== iolJ 6-phospho-5-dehydro-2-deoxy-D-gluconate aldolase, Bacillus subtilis ==

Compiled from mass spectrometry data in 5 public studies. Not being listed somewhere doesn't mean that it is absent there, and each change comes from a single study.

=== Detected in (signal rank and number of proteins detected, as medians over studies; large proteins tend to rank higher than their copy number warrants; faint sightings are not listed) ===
• cultured cells [no. 760 of 1700 (3 studies, 520 to 1300)]

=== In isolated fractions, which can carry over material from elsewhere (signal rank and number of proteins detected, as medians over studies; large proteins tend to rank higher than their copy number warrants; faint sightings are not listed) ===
• cultured cells, cytosol [no. 210 of 800 (1 study)]

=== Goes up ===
• Bacillus subtilis 168 cells grown in LB; transition phase vs late exponential phase, wild type: 2.4x (n=4)

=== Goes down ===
• pellicle biofilm of Bacillus subtilis NCIB 3610; 20 h vs 8 h of biofilm growth: 6.1x (n=3)
• pellicle biofilm of Bacillus subtilis NCIB 3610; 32 h vs 8 h of biofilm growth: 4.5x (n=3)